## TCEAL6, Transcription elongation factor A protein-like 6, Homo sapiens [Q6IPX3]

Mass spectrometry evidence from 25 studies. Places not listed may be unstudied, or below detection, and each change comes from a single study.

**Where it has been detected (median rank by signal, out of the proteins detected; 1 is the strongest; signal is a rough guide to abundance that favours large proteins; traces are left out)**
  dorsolateral prefrontal cortex | #490 of 2800 (1 study)
  aortic smooth muscle cells | #760 of 5300 (1 study)
  cerebellum | #1100 of 3700 (4 studies, 1100 to 1200)
  pancreatic islets | #1600 of 6900 (1 study)
  prostate | #980 of 2500 (1 study)
  diffuse intrinsic pontine glioma cells | #1000 of 2600 (1 study)
  KCNR cells | #2600 of 8700 (1 study)
  temporal lobe | #1800 of 3800 (1 study)
  MAST109 cells | #2800 of 8700 (1 study)
  cerebral cortex | #2200 of 5200 (2 studies, 2100 to 2300)
  cartilage chondrocytes | #1700 of 3100 (1 study)
  iPSC-derived midbrain dopaminergic neurons | #2500 of 6800 (2 studies, 1400 to 3700)
  occipital cortex | #2100 of 3800 (1 study)
  endometrium | #2100 of 4000 (1 study)
  Mast97 cells | #3200 of 8700 (1 study)
  prefrontal cortex | #3200 of 8500 (1 study)
  premotor cortex | #2100 of 3700 (1 study)
  motor cortex | #2000 of 3000 (1 study)
  exocrine pancreas | #2900 of 6700 (1 study)
  frontal cortex | #2300 of 3900 (4 studies, 380 to 4100)
  medulloblastoma | #3300 of 7200 (1 study)
  hippocampus | #2600 of 4100 (1 study)
  BT-549 cells | #2800 of 4800 (1 study)
  parietal cortex | #2500 of 3700 (1 study)
  gingival fibroblasts (Homo sapiens with Human alphaherpesvirus 1) | #3200 of 5200 (1 study)
  SEM cells | #4500 of 8100 (1 study)

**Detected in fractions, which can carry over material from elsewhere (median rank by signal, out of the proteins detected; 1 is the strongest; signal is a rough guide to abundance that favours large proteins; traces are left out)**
  retina, lysis buffer extract | #610 of 4400 (1 study)
  hippocampus, lysis buffer extract | #700 of 4300 (1 study)

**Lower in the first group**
  adrenal gland tissue from children; adrenocortical tumour vs normal adrenal tissue: 2.1-fold (n=32)
  chondrocytes freshly isolated from knee cartilage of people with osteoarthritis; high-grade (degraded) vs low-grade (intact) cartilage from the same patients: 1.5-fold (n=68)

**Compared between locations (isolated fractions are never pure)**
  cortical brain tissue of healthy adult humans; isolated cerebral vessels vs bulk cortical tissue: quantified only in Bulk tissue (n=4)
  Homo sapiens; islets vs exocrine tissue, non-pregnant: 2.2-fold higher (n=6)